# Rattus norvegicus Bifunctional heparan sulfate N-deacetylase/N-sulfotransferase 1 (Ndst1) [Q02353]

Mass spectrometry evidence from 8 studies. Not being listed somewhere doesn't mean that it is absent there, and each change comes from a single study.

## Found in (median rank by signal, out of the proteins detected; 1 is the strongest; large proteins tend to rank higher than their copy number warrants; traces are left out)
- liver  #2400 of 3500 (3 studies, 1900 to 3700)
- INS-1 cells  #3400 of 5000 (1 study)
- INS-1E cells  #5600 of 10000 (1 study)
- neurointermediate lobe of pituitary  #4900 of 7800 (1 study)
- bone marrow mesenchymal stromal cells  #4800 of 7300 (1 study)

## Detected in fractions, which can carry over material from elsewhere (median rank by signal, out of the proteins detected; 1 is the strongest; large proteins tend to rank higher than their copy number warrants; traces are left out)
- L6 myoblasts, membranes  #1400 of 6200 (1 study)

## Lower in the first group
- membrane-enriched fraction of rat L6 myoblast cell line differentiated into myotubes; 3 days of differentiation vs undifferentiated myoblasts: 2.2x (n=3)
- membrane-enriched fraction of rat L6 myoblast cell line differentiated into myotubes; 7-day myotubes vs undifferentiated myoblasts: 2.5x (n=3)

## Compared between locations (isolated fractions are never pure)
- Rattus norvegicus INS-1E cells; membrane fraction vs total lysate: 1.6x higher (n=3)